# Katanin p60 ATPase-containing subunit A1 (KATNA1), Chlorocebus sabaeus [A0A0D9RXC3]

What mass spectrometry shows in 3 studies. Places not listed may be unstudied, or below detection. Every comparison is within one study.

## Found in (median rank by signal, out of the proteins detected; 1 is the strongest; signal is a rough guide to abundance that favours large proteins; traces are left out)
• COS-7 cells — no. 2900 of 7900 (1 study)
• Vero E6 cells — no. 2900 of 5100 (2 studies, 1900 to 4000)
• Vero E6 cells (Chlorocebus sabaeus with Severe acute respiratory syndrome coronavirus 2) — no. 3700 of 6100 (1 study)